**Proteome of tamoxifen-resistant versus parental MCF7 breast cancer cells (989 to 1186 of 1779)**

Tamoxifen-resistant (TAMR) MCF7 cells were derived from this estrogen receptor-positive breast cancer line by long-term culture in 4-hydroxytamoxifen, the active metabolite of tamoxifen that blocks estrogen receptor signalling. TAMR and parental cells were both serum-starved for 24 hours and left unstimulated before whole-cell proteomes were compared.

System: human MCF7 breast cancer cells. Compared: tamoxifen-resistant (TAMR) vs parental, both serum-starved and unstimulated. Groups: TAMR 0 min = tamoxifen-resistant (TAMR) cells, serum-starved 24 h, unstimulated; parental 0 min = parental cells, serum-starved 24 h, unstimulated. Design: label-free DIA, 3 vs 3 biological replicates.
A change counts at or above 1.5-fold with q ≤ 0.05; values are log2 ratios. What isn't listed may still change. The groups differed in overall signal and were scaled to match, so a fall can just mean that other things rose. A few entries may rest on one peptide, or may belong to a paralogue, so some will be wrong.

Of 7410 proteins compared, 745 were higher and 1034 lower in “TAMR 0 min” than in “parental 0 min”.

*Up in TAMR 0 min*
MISP [Q8IVT2]: +0.8, 3/3 agree; STBD1 [O95210]: +0.8, 3/3 agree; ERP44 [Q9BS26]: +0.8, 3/3 agree; DNAJC25 [Q9H1X3]: +0.8, 3/3 agree; ATP5MG [O75964]: +0.8, 3/3 agree; ZDHHC6 [Q9H6R6]: +0.8, 3/3 agree; RLF [Q13129]: +0.8, 3/3 agree; CSNK1G3 [Q9Y6M4]: +0.8, 3/3 agree; RHOC [P08134]: +0.8, 3/3 agree; SLC19A2 [O60779]: +0.8, 3/3 agree; CCNB1 [P14635]: +0.8, 3/3 agree; MT-ATP8 [P03928]: +0.8, 3/3 agree; ABCB10 [Q9NRK6]: +0.8, 3/3 agree; PPIF [P30405]: +0.8, 3/3 agree; KIAA1191 [Q96A73]: +0.8, 3/3 agree; ZDHHC7 [Q9NXF8]: +0.8, 3/3 agree; FAM120A [Q9NZB2]: +0.8, 3/3 agree; ACSS1 [Q9NUB1]: +0.8, 3/3 agree; GALM [Q96C23]: +0.8, 3/3 agree; KATNA1 [O75449]: +0.8, 3/3 agree; KIF22 [Q14807]: +0.8, 3/3 agree; ECH1 [Q13011]: +0.8, 3/3 agree; SDHAF2 [Q9NX18]: +0.8, 3/3 agree; PYCR1 [P32322]: +0.8, 3/3 agree; DTX3L [Q8TDB6]: +0.8, 3/3 agree; RDH13 [Q8NBN7]: +0.8, 3/3 agree; HEATR3 [Q7Z4Q2]: +0.8, 3/3 agree.
AKAP1 [Q92667]: +0.8, 3/3 agree; MTHFD1L [Q6UB35]: +0.8, 3/3 agree; UIMC1 [Q96RL1]: +0.8, 3/3 agree; NUDT3 [O95989]: +0.8, 3/3 agree; ACTN4 [O43707]: +0.8, 3/3 agree; PFKFB3 [Q16875]: +0.8, 3/3 agree; CHID1 [Q9BWS9]: +0.8, 3/3 agree; CMPK1 [P30085]: +0.8, 3/3 agree; SETMAR [Q53H47]: +0.8, 3/3 agree; NOTCH2 [Q04721]: +0.8, 3/3 agree; DENR [O43583]: +0.8, 3/3 agree; RACGAP1 [Q9H0H5]: +0.8, 3/3 agree; TMEM109 [Q9BVC6]: +0.8, 3/3 agree; FAM162A [Q96A26]: +0.8, 3/3 agree; ZNF451 [Q9Y4E5]: +0.8, 3/3 agree; QSOX2 [Q6ZRP7]: +0.8, 3/3 agree; HNRNPA1 [P09651]: +0.7, 3/3 agree; KATNB1 [Q9BVA0]: +0.7, 3/3 agree; QKI [Q96PU8]: +0.7, 3/3 agree; COQ3 [Q9NZJ6]: +0.7, 3/3 agree; CD63 [P08962]: +0.7, 3/3 agree; NDST1 [P52848]: +0.7, 3/3 agree; TBL1XR1 [Q9BZK7]: +0.7, 3/3 agree; SVIP [Q8NHG7]: +0.7, 3/3 agree; FAR1 [Q8WVX9]: +0.7, 3/3 agree; ATP5F1C [P36542]: +0.7, 3/3 agree; LEMD2 [Q8NC56]: +0.7, 3/3 agree.
BPNT2 [Q9NX62]: +0.7, 3/3 agree; E2F4 [Q16254]: +0.7, 3/3 agree; BDH1 [Q02338]: +0.7, 3/3 agree; SFXN5 [Q8TD22]: +0.7, 3/3 agree; TMEM245 [Q9H330]: +0.7, 3/3 agree; ATP5PD [O75947]: +0.7, 3/3 agree; ATN1 [P54259]: +0.7, 3/3 agree; PTTG1/PTTG2 [O95997]: +0.7, 3/3 agree; IDH3A [P50213]: +0.7, 3/3 agree; MTFR1L [Q9H019]: +0.7, 3/3 agree; DNAJA2 [O60884]: +0.7, 3/3 agree; SIRT2 [Q8IXJ6]: +0.7, 3/3 agree; DOCK5 [Q9H7D0]: +0.7, 3/3 agree; ACO2 [Q99798]: +0.7, 3/3 agree; MCU [Q8NE86]: +0.7, 3/3 agree; NDUFAF3 [Q9BU61]: +0.7, 3/3 agree; CDC42EP1 [Q00587]: +0.7, 3/3 agree; BCORL1 [Q5H9F3]: +0.7, 3/3 agree; SLC9A1 [P19634]: +0.7, 3/3 agree; SLC4A7 [Q9Y6M7]: +0.7, 3/3 agree; PTPN6 [P29350]: +0.7, 3/3 agree; GALNT3 [Q14435]: +0.7, 3/3 agree; SEC24A [O95486]: +0.7, 3/3 agree; FOXP1 [Q9H334]: +0.7, 3/3 agree; POP1 [Q99575]: +0.7, 3/3 agree; NUDT19 [A8MXV4]: +0.7, 3/3 agree; PPFIA3 [O75145]: +0.7, 3/3 agree.
ATP1B1 [P05026]: +0.7, 3/3 agree; TPD52 [P55327]: +0.7, 3/3 agree; DSG2 [Q14126]: +0.7, 3/3 agree; GOLM2 [Q6P4E1]: +0.7, 3/3 agree; BRD3 [Q15059]: +0.7, 3/3 agree; ZHX1 [Q9UKY1]: +0.7, 3/3 agree; SPRYD4 [Q8WW59]: +0.7, 3/3 agree; PHACTR2 [O75167]: +0.7, 3/3 agree; MPC1 [Q9Y5U8]: +0.7, 3/3 agree; ADIRF [Q15847]: +0.7, 3/3 agree; YIF1B [Q5BJH7]: +0.7, 3/3 agree; CPT1A [P50416]: +0.7, 3/3 agree; SLC25A22 [Q9H936]: +0.7, 3/3 agree; YIPF6 [Q96EC8]: +0.7, 3/3 agree; ZNF335 [Q9H4Z2]: +0.7, 3/3 agree; JUN [P05412]: +0.7, 3/3 agree; WDR1 [O75083]: +0.7, 3/3 agree; LYRM7 [Q5U5X0]: +0.7, 3/3 agree.

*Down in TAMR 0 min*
DERA [Q9Y315]: -1.0, 3/3 agree; PIK3C2B [O00750]: -1.0, 3/3 agree; RAD51 [Q06609]: -1.0, 2/2 agree; RNF13 [O43567]: -1.0, 3/3 agree; ESPN [B1AK53]: -1.0, 3/3 agree; ATXN10 [Q9UBB4]: -1.0, 3/3 agree; NUDT18 [Q6ZVK8]: -1.0, 3/3 agree; TCAF1 [Q9Y4C2]: -1.0, 3/3 agree; H1-10 [Q92522]: -1.0, 3/3 agree; TAF1C [Q15572]: -1.0, 3/3 agree; ELP2 [Q6IA86]: -1.0, 3/3 agree; TRAPPC2L [Q9UL33]: -1.0, 3/3 agree; FAM117A [Q9C073]: -1.0, 2/2 agree; SPTAN1 [Q13813]: -1.0, 3/3 agree; ICOSLG [O75144]: -1.0, 3/3 agree; HMG20B [Q9P0W2]: -1.0, 3/3 agree; CTSB [P07858]: -1.0, 3/3 agree; CUL7 [Q14999]: -1.0, 3/3 agree; TBL1X [O60907]: -1.0, 3/3 agree; OSBPL5 [Q9H0X9]: -1.0, 3/3 agree.
PUS10 [Q3MIT2]: -1.0, 3/3 agree; EPN2 [O95208]: -1.0, 3/3 agree; NDRG1 [Q92597]: -1.0, 3/3 agree; IMPA2 [O14732]: -1.0, 3/3 agree; DARS2 [Q6PI48]: -1.0, 3/3 agree; PPDPF [Q9H3Y8]: -0.9, 3/3 agree; MAP2K6 [P52564]: -0.9, 3/3 agree; VPS36 [Q86VN1]: -0.9, 3/3 agree; RAB25 [P57735]: -0.9, 3/3 agree; MICALL2 [Q8IY33]: -0.9, 3/3 agree; RRN3 [Q9NYV6]: -0.9, 2/2 agree; SH3BGRL [O75368]: -0.9, 3/3 agree; C2CD5 [Q86YS7]: -0.9, 3/3 agree; TTC7A [Q9ULT0]: -0.9, 2/2 agree; DERPC [P0CG12]: -0.9, 2/2 agree; RWDD2B [P57060]: -0.9, 3/3 agree; FOXO3 [O43524]: -0.9, 3/3 agree; RBM38 [Q9H0Z9]: -0.9, 3/3 agree; KRT18 [P05783]: -0.9, 3/3 agree; LGALSL [Q3ZCW2]: -0.9, 3/3 agree.
TOP3B [O95985]: -0.9, 3/3 agree; ZWINT [O95229]: -0.9, 3/3 agree; C1orf198 [Q9H425]: -0.9, 3/3 agree; APOL2 [Q9BQE5]: -0.9, 3/3 agree; PCSK1N [Q9UHG2]: -0.9, 2/2 agree; PHF21A [Q96BD5]: -0.9, 2/2 agree; HELZ2 [Q9BYK8]: -0.9, 3/3 agree; SLC67A1 [Q96BI1]: -0.9, 3/3 agree; EPHX1 [P07099]: -0.9, 3/3 agree; MYH14 [Q7Z406]: -0.9, 3/3 agree; ATG13 [O75143]: -0.9, 3/3 agree; NAT1 [P18440]: -0.9, 3/3 agree; PPFIBP1 [Q86W92]: -0.9, 3/3 agree; POLR1H [Q9P1U0]: -0.9, 3/3 agree; TIMM9 [Q9Y5J7]: -0.9, 3/3 agree; ZNF106 [Q9H2Y7]: -0.9, 3/3 agree; DDX49 [Q9Y6V7]: -0.9, 3/3 agree; PAF1 [Q8N7H5]: -0.9, 3/3 agree; INTS6 [Q9UL03]: -0.9, 3/3 agree; LRRC38 [Q5VT99]: -0.9, 3/3 agree.
CAST [P20810]: -0.9, 3/3 agree; PRAG1 [Q86YV5]: -0.9, 3/3 agree; NTAN1 [Q96AB6]: -0.9, 3/3 agree; BIRC2 [Q13490]: -0.9, 2/2 agree; RNF31 [Q96EP0]: -0.9, 3/3 agree; RAD51C [O43502]: -0.9, 3/3 agree; EEF2K [O00418]: -0.9, 3/3 agree; POLR3G [O15318]: -0.9, 3/3 agree; HLCS [P50747]: -0.9, 3/3 agree; BLOC1S4 [Q9NUP1]: -0.9, 3/3 agree; LAMA5 [O15230]: -0.9, 3/3 agree; CDC42EP5 [Q6NZY7]: -0.9, 2/2 agree; DNAAF5 [Q86Y56]: -0.9, 3/3 agree; SNX7 [Q9UNH6]: -0.9, 3/3 agree; ARL13B [Q3SXY8]: -0.9, 3/3 agree; DSTYK [Q6XUX3]: -0.9, 3/3 agree; DUSP23 [Q9BVJ7]: -0.9, 3/3 agree; CAMKK1 [Q8N5S9]: -0.9, 3/3 agree; SNX8 [Q9Y5X2]: -0.9, 3/3 agree; SKA1 [Q96BD8]: -0.9, 3/3 agree.
POLR1A [O95602]: -0.9, 3/3 agree; ISOC1 [Q96CN7]: -0.9, 3/3 agree; TRIM37 [O94972]: -0.9, 3/3 agree; EOLA1/EOLA2 [Q8TE69]: -0.9, 3/3 agree; CDC25C [P30307]: -0.9, 3/3 agree; PARD6B [Q9BYG5]: -0.9, 3/3 agree; PMVK [Q15126]: -0.9, 3/3 agree; MAGED2 [Q9UNF1]: -0.9, 3/3 agree; SOS1 [Q07889]: -0.9, 3/3 agree; KANSL1 [Q7Z3B3]: -0.9, 3/3 agree; MYO5B [Q9ULV0]: -0.9, 3/3 agree; HEATR5A [Q86XA9]: -0.9, 3/3 agree; SYNE1 [Q8NF91]: -0.9, 3/3 agree; HLA-C [P10321]: -0.9, 3/3 agree; GALT [P07902]: -0.9, 3/3 agree; MMACHC [Q9Y4U1]: -0.9, 3/3 agree; ATP13A1 [Q9HD20]: -0.9, 3/3 agree; SLC38A10 [Q9HBR0]: -0.9, 3/3 agree; DECR2 [Q9NUI1]: -0.9, 3/3 agree.